**ATP-dependent DNA helicase RecQ (recQ) in Pseudomonas putida**

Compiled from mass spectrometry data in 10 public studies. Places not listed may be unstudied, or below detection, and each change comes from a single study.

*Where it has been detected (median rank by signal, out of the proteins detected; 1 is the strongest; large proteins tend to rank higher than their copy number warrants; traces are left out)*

cultured cells  rank 1300 of 2100 (8 studies, middle half 1200 to 1600)

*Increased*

isoprenol vs no isoprenol — Pseudomonas putida KT2440 strain HGL0496 cultured in M9 glucose medium — 2.4x (n=3)

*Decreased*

gacA deletion vs parent strain — engineered Pseudomonas putida KT2440 strain 2162 cells — 2.7x (n=4)
evolved strain LSM1 vs parental strain JE3692, both in high sugar mixture medium — cells of engineered Pseudomonas putida KT2440 strains — 2.7x (n=4)
24 h vs 8 h in deepwell plates — Pseudomonas putida KT2440 engineered strain 2595 — 3.9x (n=3)
48 h vs 8 h in deepwell plates — Pseudomonas putida KT2440 engineered strain 2595 — 4.2x (n=3)
24 h vs 8 h in tubes — Pseudomonas putida KT2440 engineered strain 2595 — 2.2x (n=3)
48 h vs 8 h in tubes — Pseudomonas putida KT2440 engineered strain 2595 — 8.5x (n=3)
CRISPRi PP_0368+PP_0528+PP_0812 vs control strain — Pseudomonas putida KT2440 CRISPRi strains engineered for isoprenol production — 2.2x (n=3)
CRISPRi PP_0751+PP_4191 vs control strain — Pseudomonas putida KT2440 CRISPRi strains engineered for isoprenol production — 3.8x (n=3)
CRISPRi PP_0812+PP_0813 vs control strain — Pseudomonas putida KT2440 CRISPRi strains engineered for isoprenol production — 3.8x (n=3)
CRISPRi PP_0814+PP_0815+PP_1506 vs control strain — Pseudomonas putida KT2440 CRISPRi strains engineered for isoprenol production — 1.9x (n=3)